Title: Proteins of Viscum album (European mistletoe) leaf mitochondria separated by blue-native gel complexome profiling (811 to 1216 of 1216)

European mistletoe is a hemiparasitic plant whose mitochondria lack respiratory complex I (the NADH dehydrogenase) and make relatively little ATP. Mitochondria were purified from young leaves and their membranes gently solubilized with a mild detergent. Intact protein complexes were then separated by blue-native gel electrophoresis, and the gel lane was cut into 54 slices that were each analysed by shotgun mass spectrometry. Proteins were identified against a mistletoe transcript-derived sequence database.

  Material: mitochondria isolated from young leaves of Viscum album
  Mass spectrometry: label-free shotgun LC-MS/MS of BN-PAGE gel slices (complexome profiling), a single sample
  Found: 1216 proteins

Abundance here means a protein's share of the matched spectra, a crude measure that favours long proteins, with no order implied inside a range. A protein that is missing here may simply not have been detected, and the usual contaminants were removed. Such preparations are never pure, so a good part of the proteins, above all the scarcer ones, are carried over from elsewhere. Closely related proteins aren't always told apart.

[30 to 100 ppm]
  TRINITY_DN105992_c0_g1_i1
  TRINITY_DN117639_c0_g3_i1 – PDZ domain-containing protein
  TRINITY_DN119456_c0_g1_i1
  TRINITY_DN120918_c0_g6_i1
  TRINITY_DN121709_c1_g1_i1
  TRINITY_DN121771_c0_g2_i1 – Pentatricopeptide repeat-containing protein At1g10270
  TRINITY_DN126327_c0_g2_i1 – Amino_oxidase domain-containing protein
  TRINITY_DN128475_c0_g1_i1
  TRINITY_DN1293_c0_g1_i1 – [Acyl-carrier-protein] S-malonyltransferase
  TRINITY_DN130008_c0_g2_i1 – No Annotation
  TRINITY_DN132810_c1_g3_i2
  TRINITY_DN132974_c3_g3_i1
  TRINITY_DN133893_c0_g1_i1
  TRINITY_DN135260_c0_g1_i1 – Haloacid dehalogenase-like hydrolase domain-containing protein At2g33255
  TRINITY_DN136178_c0_g2_i1 – Peroxisomal membrane 22 kDa (Mpv17/PMP22) family protein isoform 1
  TRINITY_DN137044_c0_g2_i1
  TRINITY_DN138256_c0_g1_i1 – Phosphoinositide phospholipase C
  TRINITY_DN139416_c0_g1_i2
  TRINITY_DN141139_c4_g1_i1
  TRINITY_DN142726_c0_g1_i1 – 30S ribosomal protein S9, chloroplastic
  TRINITY_DN142991_c1_g1_i1 – Transaldolase
  TRINITY_DN143407_c0_g1_i1 – No Annotation
  TRINITY_DN144384_c0_g2_i1 – Single-stranded DNA-binding protein WHY2, mitochondrial
  TRINITY_DN144412_c1_g1_i1
  TRINITY_DN144962_c0_g2_i1
  TRINITY_DN146106_c0_g1_i1
  TRINITY_DN146968_c1_g1_i1 – Temperature-induced lipocalin-1
  TRINITY_DN148720_c1_g1_i1 – Cell division protein FtsZ homolog 2-2, chloroplastic
  TRINITY_DN148842_c0_g1_i1
  TRINITY_DN149396_c0_g1_i1 – Probable acyl-activating enzyme 17, peroxisomal
  TRINITY_DN149613_c0_g1_i1
  TRINITY_DN150350_c0_g6_i1 – MAR-binding filament-like protein 1-1
  TRINITY_DN151385_c0_g1_i1
  TRINITY_DN151704_c0_g1_i1 – DEAD-box ATP-dependent RNA helicase 39
  TRINITY_DN151870_c1_g1_i1
  TRINITY_DN153116_c0_g1_i1
  TRINITY_DN153146_c2_g2_i1 – AB hydrolase-1 domain-containing protein
  TRINITY_DN153261_c0_g1_i1
  TRINITY_DN153452_c1_g4_i1
  TRINITY_DN153480_c3_g10_i1 – auxin-repressed 12.5 kDa protein
  TRINITY_DN153528_c4_g2_i1 – Isoflavone 2'-hydroxylase
  TRINITY_DN154153_c2_g9_i2
  TRINITY_DN154367_c2_g2_i1
  TRINITY_DN155154_c1_g1_i1 – Mitochondrial inner membrane protease ATP23
  TRINITY_DN155160_c0_g1_i1
  TRINITY_DN155268_c3_g3_i1
  TRINITY_DN155620_c0_g2_i1 – 40S ribosomal protein S15a-2
  TRINITY_DN156449_c0_g2_i4 – Intermediate cleaving peptidase 55, mitochondrial
  TRINITY_DN156689_c2_g2_i3 – Succinate dehydrogenase assembly factor 2, mitochondrial
  TRINITY_DN156884_c0_g1_i1 – Probable 3-hydroxyisobutyrate dehydrogenase-like 1, mitochondrial
  TRINITY_DN157285_c0_g1_i2 – No Annotation
  TRINITY_DN157459_c0_g1_i3 – HAD-superfamily hydrolase, subfamily IIA, CECR
  TRINITY_DN157693_c0_g2_i1 – Ribosomal_L12 domain-containing protein
  TRINITY_DN158546_c0_g6_i1 – Poly(A)-specific ribonuclease PARN-like
  TRINITY_DN158639_c0_g2_i1 – Chaperone protein dnaJ 1, mitochondrial
  TRINITY_DN159018_c1_g1_i2 – No Annotation
  TRINITY_DN159182_c2_g2_i2 – No Annotation
  TRINITY_DN159352_c3_g4_i2 – Outer envelope pore protein 16, chloroplastic
  TRINITY_DN159352_c5_g1_i1
  TRINITY_DN159637_c0_g1_i1 – 50S ribosomal protein L22, chloroplastic
  TRINITY_DN159788_c0_g1_i1
  TRINITY_DN160102_c0_g10_i1
  TRINITY_DN160131_c0_g1_i2 – Mitochondrial uncoupling protein 3
  TRINITY_DN160414_c1_g10_i1
  TRINITY_DN160431_c0_g2_i1 – Uncharacterized protein
  TRINITY_DN160448_c2_g5_i2
  TRINITY_DN160467_c0_g2_i1 – tRNA dimethylallyltransferase 9
  TRINITY_DN160540_c1_g4_i1
  TRINITY_DN161206_c1_g1_i1 – Tafazzin family protein
  TRINITY_DN161275_c1_g13_i1
  TRINITY_DN161443_c8_g5_i1
  TRINITY_DN161475_c5_g10_i1 – UMP-CMP kinase
  TRINITY_DN161748_c3_g4_i1 – LL-diaminopimelate aminotransferase, chloroplastic
  TRINITY_DN161867_c3_g14_i1
  TRINITY_DN161883_c4_g1_i2
  TRINITY_DN162402_c7_g1_i1
  TRINITY_DN162471_c4_g13_i1 – (+)-neomenthol dehydrogenase
  TRINITY_DN162835_c9_g2_i1
  TRINITY_DN162985_c0_g10_i1 – GTP-binding protein ERG
  TRINITY_DN163058_c2_g6_i1
  TRINITY_DN163381_c0_g5_i1 – No Annotation
  TRINITY_DN164129_c11_g8_i4
  TRINITY_DN164143_c1_g1_i1 – Protein SCO1 homolog 2, mitochondrial
  TRINITY_DN164424_c3_g11_i1 – Peroxisome biogenesis protein 6
  TRINITY_DN164616_c4_g5_i1
  TRINITY_DN165042_c0_g1_i1
  TRINITY_DN165131_c0_g2_i1 – pentatricopeptide repeat-containing protein At5g65560-like isoform X1
  TRINITY_DN165618_c0_g2_i4
  TRINITY_DN165923_c2_g3_i4
  TRINITY_DN166039_c9_g5_i1 – NAD-dependent protein deacylase
  TRINITY_DN166063_c0_g2_i1 – (wild Malaysian banana) hypothetical protein
  TRINITY_DN166291_c0_g1_i3
  TRINITY_DN166426_c0_g1_i4
  TRINITY_DN167035_c0_g5_i1 – GTD-binding domain-containing protein
  TRINITY_DN167100_c3_g5_i2
  TRINITY_DN167269_c6_g15_i1 – Nudix hydrolase 19, chloroplastic
  TRINITY_DN167644_c15_g11_i1 – 3-hydroxyisobutyrate dehydrogenase
  TRINITY_DN168177_c3_g6_i1 – Protein Ycf2
  TRINITY_DN168724_c2_g12_i4
  TRINITY_DN170409_c2_g1_i1
  TRINITY_DN211250_c0_g1_i1
  TRINITY_DN242882_c3_g1_i1 – Short-chain dehydrogenase TIC 32, chloroplastic
  TRINITY_DN243273_c0_g3_i1 – Protein TIC 214
  TRINITY_DN52146_c0_g1_i1 – Chloroplastic import inner membrane translocase subunit HP30-2
  TRINITY_DN65244_c0_g3_i1 – Mitochondrial substrate/solute carrier
  TRINITY_DN70790_c0_g1_i1 – No Annotation
  TRINITY_DN91249_c0_g2_i1 – Glutathione reductase, chloroplastic
  TRINITY_DN91885_c0_g2_i1
  TRINITY_DN94608_c0_g1_i1 – 54S ribosomal protein L19, mitochondrial
  TRINITY_DN99511_c0_g1_i1
  VaGs00102 – Peptide chain release factor PrfB2, chloroplastic
  VaGs00163 – S-adenosylmethionine carrier 1, chloroplastic/mitochondrial isoform X1
  VaGs00311 – Putative pentatricopeptide repeat-containing protein At3g13770, mitochondrial
  VaGs00965 – 1,4-dihydroxy-2-naphthoyl-CoA synthase, peroxisomal
  VaGs00987 – alcohol dehydrogenase-like 7 isoform X1
  VaGs01706
  VaGs01996 – sporulation protein RMD1
  VaGs02336 – ABC1 domain-containing protein
  VaGs02476 – Complex1_LYR domain-containing protein
  VaGs02941 – Cytochrome b5 heme-binding domain-containing protein
  VaGs03801
  VaGs03977 – Aspartyl protease family protein 1
  VaGs04682 – Putative UDP-glucose glycoprotein glucosyltransferase
  VaGs04728 – Heat shock 70 kDa protein 17
  VaGs05691 – V-type proton ATPase subunit a3
  VaGs06251 – Endo/exonuclease/phosphatase domain-containing protein
  VaGs06770
  VaGs07206 – Thioredox_DsbH domain-containing protein
  VaGs07265 – Aldedh domain-containing protein
  VaGs08233 – 2-isopropylmalate synthase A
  VaGs08295 – Dihydrolipoyl dehydrogenase 2, chloroplastic
  VaGs09049
  VaGs09161 – Geranylgeranyl diphosphate reductase, chloroplastic
  VaGs09267 – ATP synthase subunit a, chloroplastic
  VaGs09420 – Biotin carboxyl carrier protein of acetyl-CoA carboxylase
  VaGs09758 – Glutamate--tRNA ligase
  VaGs10681 – Magnesium-protoporphyrin IX monomethyl ester [oxidative] cyclase, chloroplastic
  VaGs11055 – Calcium-binding protein
  VaGs11228 – Prolyl endopeptidase
  VaGs12496 – G domain-containing protein
  VaGs14076 – Hydroxyisourate hydrolase
  VaGs14209 – Aminotran_1_2 domain-containing protein
  VaGs14532 – ALBINO3-like protein 3, mitochondrial
  VaGs15485 – No Annotation
  VaGs16252 – Adenylosuccinate synthetase, chloroplastic
  VaGs16369 – Isocitrate dehydrogenase
  VaGs17152 – Protein phosphatase
  VaGs17203 – putative pentatricopeptide repeat-containing protein At5g52630
  VaGs18072 – Probable zinc metallopeptidase EGY3, chloroplastic
  VaGs18125 – AB hydrolase-1 domain-containing protein
  VaGs19107 – COX assembly mitochondrial protein
  VaGs19167 – No Annotation
  VaGs19456 – Na_sulph_symp domain-containing protein
  VaGs20546 – UPF0603 protein At1g54780, chloroplastic
  VaGs20871 – Pentatricopeptide repeat-containing protein At1g02150
  VaGs20989 – Probable protein disulfide-isomerase A6
  VaGs21174
  VaGs21309 – RING-type E3 ubiquitin transferase
  VaGs21673 – Lipoyl-binding domain-containing protein
  VaGs21894 – Uroporphyrinogen-III synthase, chloroplastic
  VaGs21976 – Fructose-bisphosphate aldolase 1, cytoplasmic
  VaGs22637 – Phosphoserine aminotransferase
  VaGs22719 – RNA-binding protein CP29B, chloroplastic
  VaGs22831 – 4-hydroxy-tetrahydrodipicolinate synthase 2, chloroplastic
  VaGs23023 – Peroxiredoxin Q, chloroplastic
  VaGs23216 – NADH-cytochrome b5 reductase
  VaGs23223 – Glutathione S-transferase T2
  VaGs23270 – Peptide-methionine (R)-S-oxide reductase
  VaGs23285 – Mitochondrial import inner membrane translocase subunit TIM14-3
  VaGs23380
  VaGs23575 – No Annotation
  VaGs23714 – Protein-L-isoaspartate O-methyltransferase
  VaGs23881 – protein STRICTOSIDINE SYNTHASE-LIKE 3
  VaGs24357 – Cytochrome b5 heme-binding domain-containing protein
  VaGs24542 – tRNA-binding domain-containing protein
  VaGs24635
  VaGs24914 – Ras-related protein RABB1c
  VaGs25191 – Multiple organellar RNA editing factor 2, chloroplastic
  VaGs25276 – Glutamate-1-semialdehyde 2,1-aminomutase
  VaGs25304 – Cytochrome b5 heme-binding domain-containing protein
  VaGs25492 – Peptidyl-prolyl cis-trans isomerase
  VaGs26053 – 2-methylene-furan-3-one reductase-like isoform X1
  VaGs26119
  VaGs26475 – Rhodanese domain-containing protein
  VaGs26604 – Protein FATTY ACID EXPORT 3, chloroplastic
  VaGs26888 – Uncharacterized methyltransferase At2g41040, chloroplastic
  VaGs27007
  VaGs27064 – GrpE protein homolog
  VaGs27393 – Pentatricopeptide repeat-containing protein
  VaGs27435 – V-type proton ATPase subunit E
  VaGs27564 – Isopentenyl-diphosphate Delta-isomerase
  VaGs27916 – No Annotation
  VaGs28031 – Plastoglobulin-1, chloroplastic
  VaGs28662
  VaGs29220
  VaGs29338 – Transmembrane protein
  VaGs29369 – 50S ribosomal protein L3-2, mitochondrial
  VaGs29418 – ATP-dependent Clp protease proteolytic subunit
  VaGs29935 – 3-oxoacyl-[acyl-carrier-protein] reductase
  VaGs30396 – Peroxisome biogenesis protein 3-2
  VaGs30699 – Cytochrome c oxidase assembly protein COX11, mitochondrial
  VaGs30828
  VaGs30841 – 50S ribosomal protein L4, chloroplastic
  VaGs31314
  VaGs31841 – PALP domain-containing protein
  VaGs32730
  VaGs32929 – Multifunctional fusion protein
  VaGs33076 – Superoxide dismutase
  VaGs33285 – Protein TRIGALACTOSYLDIACYLGLYCEROL 3, chloroplastic
  VaGs33381 – D-aminoacyl-tRNA deacylase
  VaGs33399 – 60S ribosomal protein L27a-3
  VaGs33927 – Iron-sulfur cluster co-chaperone protein HscB homolog
  VaGs34031 – Adenylate kinase
  VaGs34085 – 30S ribosomal protein S3, chloroplastic
  VaGs34116 – Putative cyclase/dehydrase protein
  VaGs34163 – RHOMBOID-like protein 12, mitochondrial
  VaGs34301 – Ras-related protein RABA5d
  VaGs34340 – Ribose-5-phosphate isomerase
  VaGs34768 – Thioredoxin domain-containing protein
  VaGs34856
  VaGs34876 – No Annotation
  VaGs34883 – cytochrome c-2
  VaGs34965 – No Annotation
  VaGs35097
  VaGs35305 – No Annotation
  VaGs36030 – Uncharacterized protein
  VaGs36461 – Peroxisomal membrane protein PMP22
  VaGs36622 – Chaperone dnaJ 72-like protein
  VaGs36761 – No Annotation
  VaGs37274 – Photosystem I reaction center subunit psaK, chloroplastic
  VaGs38147
  VaGs38172 – Reactive oxygen species modulator
  VaGs38871 – No Annotation

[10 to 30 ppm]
  TRINITY_DN104462_c0_g1_i1 – No Annotation
  TRINITY_DN105435_c0_g1_i1 – sporulation protein RMD1
  TRINITY_DN122222_c0_g5_i1
  TRINITY_DN127203_c0_g1_i1 – Thioredoxin-like protein CDSP32, chloroplastic
  TRINITY_DN127749_c0_g1_i1 – Signal peptidase I
  TRINITY_DN127991_c0_g3_i1
  TRINITY_DN129178_c0_g2_i1
  TRINITY_DN132149_c0_g4_i1
  TRINITY_DN134093_c0_g1_i1
  TRINITY_DN134339_c3_g1_i1 – Heat shock cognate 70 kDa protein
  TRINITY_DN135189_c1_g1_i1 – Probable NADH kinase
  TRINITY_DN135638_c0_g2_i1
  TRINITY_DN135751_c0_g2_i1 – Mitochondrial import inner membrane translocase subunit TIM14-1
  TRINITY_DN136586_c0_g2_i1 – LETM1 domain-containing protein
  TRINITY_DN141831_c0_g1_i1 – uncharacterized protein LOC115739212
  TRINITY_DN142129_c0_g2_i1 – Mitochondrial thiamine diphosphate carrier 2
  TRINITY_DN143069_c0_g1_i1
  TRINITY_DN143219_c0_g1_i1 – uncharacterized protein LOC111277572
  TRINITY_DN143636_c2_g4_i1 – Delta-aminolevulinic acid dehydratase
  TRINITY_DN143714_c28_g1_i1
  TRINITY_DN145643_c1_g1_i1 – Peroxisome biogenesis protein 22
  TRINITY_DN146990_c1_g1_i1
  TRINITY_DN147409_c0_g1_i1 – No Annotation
  TRINITY_DN147415_c3_g4_i1 – Trigger factor-like protein TIG, Chloroplastic
  TRINITY_DN148658_c0_g2_i1 – Cytochrome c-type biogenesis protein
  TRINITY_DN148737_c0_g3_i1
  TRINITY_DN150973_c2_g5_i1
  TRINITY_DN151049_c0_g1_i1
  TRINITY_DN151589_c0_g1_i1 – 1,4-alpha-glucan branching enzyme
  TRINITY_DN151799_c4_g2_i1 – Pyrophosphate-energized vacuolar membrane proton pump 1
  TRINITY_DN153338_c3_g6_i1 – Putative isoflavone reductase-like protein
  TRINITY_DN154080_c1_g3_i1 – Lipocln_cytosolic_FA-bd_dom domain-containing protein
  TRINITY_DN154153_c2_g9_i1 – No Annotation
  TRINITY_DN154385_c0_g3_i1
  TRINITY_DN154416_c1_g2_i1 – RRM domain-containing protein
  TRINITY_DN155418_c6_g1_i1 – Glutamine synthetase cytosolic isozyme 2
  TRINITY_DN155765_c0_g2_i1
  TRINITY_DN155801_c1_g4_i1 – Dihydroxy-acid dehydratase
  TRINITY_DN156000_c1_g1_i1 – Aldo_ket_red domain-containing protein
  TRINITY_DN156222_c2_g1_i1
  TRINITY_DN156751_c0_g3_i1 – uncharacterized protein LOC104610037
  TRINITY_DN157409_c0_g1_i1 – Putative deoxycytidylate deaminase
  TRINITY_DN158160_c1_g2_i1
  TRINITY_DN158492_c0_g6_i1 – No Annotation
  TRINITY_DN159197_c3_g2_i1 – Str_synth domain-containing protein
  TRINITY_DN159209_c2_g2_i1 – Arginine--tRNA ligase
  TRINITY_DN159347_c0_g12_i1
  TRINITY_DN159371_c9_g5_i1 – pseudouridine-5'-phosphate glycosidase
  TRINITY_DN159503_c2_g1_i1 – Outer envelope pore protein 16-2, chloroplastic
  TRINITY_DN159942_c0_g1_i1
  TRINITY_DN161077_c0_g1_i1 – No Annotation
  TRINITY_DN161265_c0_g1_i1 – RCK N-terminal domain-containing protein
  TRINITY_DN161453_c8_g2_i10
  TRINITY_DN161552_c3_g2_i2 – uncharacterized protein LOC107487720
  TRINITY_DN161962_c0_g1_i12
  TRINITY_DN162311_c0_g7_i1 – Putative ATPase N2B isoform X1
  TRINITY_DN162627_c0_g1_i2 – Protein Ycf2
  TRINITY_DN162677_c2_g10_i1 – ADP,ATP carrier protein
  TRINITY_DN162741_c0_g2_i1 – RNA helicase
  TRINITY_DN162854_c1_g2_i1 – No Annotation
  TRINITY_DN163385_c15_g1_i2 – Protein Ycf2
  TRINITY_DN163630_c1_g4_i1 – Mitochondrial outer membrane protein porin of 36 kDa
  TRINITY_DN164411_c9_g2_i1 – Dephospho-CoA kinase
  TRINITY_DN164579_c0_g1_i1
  TRINITY_DN164661_c0_g5_i1 – Methanol O-anthraniloyltransferase
  TRINITY_DN166118_c0_g2_i1 – uncharacterized protein LOC104589541
  TRINITY_DN166676_c13_g3_i1
  TRINITY_DN167819_c4_g2_i2 – Probable plastid-lipid-associated protein 13, chloroplastic
  TRINITY_DN168141_c6_g3_i1 – malonyl-CoA decarboxylase, mitochondrial
  TRINITY_DN169056_c1_g1_i1 – HNH domain-containing protein
  TRINITY_DN169212_c1_g5_i1 – Isoleucine--tRNA ligase
  TRINITY_DN169628_c10_g1_i1 – Mur_ligase_M domain-containing protein
  TRINITY_DN170280_c1_g11_i1 – Heat shock 70 kDa protein 17
  TRINITY_DN294398_c0_g1_i1 – AB hydrolase-1 domain-containing protein
  TRINITY_DN36861_c0_g1_i1
  TRINITY_DN5037_c0_g1_i1 – Glyoxylate/succinic semialdehyde reductase 1
  TRINITY_DN60923_c1_g1_i1 – No Annotation
  TRINITY_DN66616_c0_g1_i1 – uncharacterized protein LOC113695246 isoform X1
  TRINITY_DN91607_c0_g1_i1
  TRINITY_DN92137_c0_g1_i1 – No Annotation
  VaGs00287 – Nudix hydrolase domain-containing protein
  VaGs00468 – No Annotation
  VaGs00738 – Acetylornithine transaminase
  VaGs00760 – IAA-amino acid hydrolase ILR1-like 4
  VaGs00994 – Mitochondrial carrier protein MTM1
  VaGs01330 – Threonine synthase
  VaGs02457 – uncharacterized protein LOC113701513
  VaGs02684 – Inner membrane localized protein
  VaGs03008 – No Annotation
  VaGs03377 – Acetyl-CoA carboxytransferase
  VaGs03927 – Pullulanase 1, chloroplastic
  VaGs05066 – L51_S25_CI-B8 domain-containing protein
  VaGs05843 – Signal peptidase complex subunit 2
  VaGs06056 – Dolichyl-diphosphooligosaccharide--protein glycotransferase
  VaGs06979 – AAA domain-containing protein
  VaGs06998 – DYW_deaminase domain-containing protein
  VaGs07216 – DNAJ heat shock family protein
  VaGs08190 – MFS domain-containing protein
  VaGs08304
  VaGs09091 – No Annotation
  VaGs10726 – Poly(A)-specific ribonuclease PARN
  VaGs10808 – Tim44 domain-containing protein
  VaGs11347 – POTRA domain-containing protein
  VaGs12531 – Dolichyl-diphosphooligosaccharide--protein glycosyltransferase subunit 1
  VaGs13143 – Cytochrome b5 heme-binding domain-containing protein
  VaGs14135 – ABC transporter B family member 26, chloroplastic
  VaGs14588 – Phosphopyruvate hydratase
  VaGs14620 – Malate dehydrogenase
  VaGs15605 – Long-chain-fatty-acid--CoA ligase
  VaGs15818
  VaGs16394 – Phosphate transporter
  VaGs16511 – Serine hydroxymethyltransferase 3, chloroplastic
  VaGs16873 – Semialdehyde dehydrogenase
  VaGs18181
  VaGs18650 – Protein disulfide-isomerase
  VaGs18739 – 1,4-dihydroxy-2-naphthoyl-CoA thioesterase 1
  VaGs19194
  VaGs19740 – No Annotation
  VaGs20304
  VaGs20330 – tRNA threonylcarbamoyladenosine dehydratase
  VaGs20388 – sorbitol dehydrogenase
  VaGs20521 – Lactoylglutathione lyase
  VaGs20793 – Aspartate-semialdehyde dehydrogenase
  VaGs21115 – flagellar radial spoke protein 5 isoform X1
  VaGs21390 – BPL/LPL catalytic domain-containing protein
  VaGs21690 – Protein Iojap-related like
  VaGs21888
  VaGs21945 – ATP-dependent Clp protease proteolytic subunit
  VaGs22044 – Pirin-like protein
  VaGs22373 – Protein TRIGALACTOSYLDIACYLGLYCEROL 4, chloroplastic
  VaGs22797 – mitochondrial phosphate carrier protein 1, mitochondrial-like
  VaGs22993
  VaGs23280 – Hydrolase_4 domain-containing protein
  VaGs23528 – No Annotation
  VaGs24321 – Heme-binding-like protein At3g10130, chloroplastic
  VaGs24418 – Casein kinase ii subunit alpha chloroplastic
  VaGs24954
  VaGs25146 – ATP-dependent Clp protease proteolytic subunit
  VaGs25297 – Protein SLOW GREEN 1, chloroplastic
  VaGs25386 – Peptidyl-prolyl cis-trans isomerase
  VaGs26048 – CN hydrolase domain-containing protein
  VaGs26562 – Acetylglutamate kinase, chloroplastic
  VaGs26647 – Outer envelope pore protein 21B, chloroplastic
  VaGs26682 – Nucleoside diphosphate kinase 1
  VaGs27751
  VaGs27904 – NERD domain-containing protein
  VaGs28691 – Transmembrane emp24 domain-containing protein p24beta2
  VaGs28787 – Ornithine carbamoyltransferase
  VaGs28818 – V-type proton ATPase subunit D
  VaGs28937 – shewanella-like protein phosphatase 2
  VaGs30087 – Protein SAR DEFICIENT 4
  VaGs30105 – uncharacterized protein LOC104231678
  VaGs30298 – Ribosom_S30AE_C domain-containing protein
  VaGs30347
  VaGs31119 – uncharacterized protein LOC115736409
  VaGs31167
  VaGs31203 – No Annotation
  VaGs31281 – Protein DCL, chloroplastic
  VaGs32386 – Acyltransferase
  VaGs32395
  VaGs33016 – TP_methylase domain-containing protein
  VaGs33028
  VaGs33031 – Thylakoid lumenal 19 kDa protein, chloroplastic
  VaGs33056 – Proteasome subunit alpha type-6
  VaGs33065 – Putative haloacid dehalogenase-like hydrolase domain-containing protein 3
  VaGs33074 – 3-isopropylmalate dehydratase
  VaGs33343 – No Annotation
  VaGs34718 – Ribonuclease Z
  VaGs36346 – No Annotation
  VaGs36877 – No Annotation
  VaGs37363 – No Annotation
  VaGs37839
  VaGs38778 – Photosystem II Pbs